== omd (Integrator complex subunit 5), Drosophila melanogaster ==

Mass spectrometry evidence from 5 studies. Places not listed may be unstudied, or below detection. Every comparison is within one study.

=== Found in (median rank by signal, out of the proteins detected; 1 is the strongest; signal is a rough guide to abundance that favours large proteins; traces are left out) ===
  S2R+ cells	rank 2100 of 4200 (1 study)

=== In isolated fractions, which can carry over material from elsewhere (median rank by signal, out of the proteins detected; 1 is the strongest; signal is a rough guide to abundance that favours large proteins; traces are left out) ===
  embryo, nucleus	rank 830 of 3600 (1 study)
  Kc167 cells, nucleus	rank 980 of 3600 (1 study)

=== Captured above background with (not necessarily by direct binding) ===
  NTAP-Ph pull-down vs mock pull-down [anti-protein A pull-downs from cryo-milled Drosophila melanogaster embryos]: 4.3-fold (n=3)
  FLAG-dIntS13 wild-type pull-down vs naive cells pull-down [anti-FLAG pull-downs from nuclear extracts of Drosophila S2 cells]: 18-fold (n=3)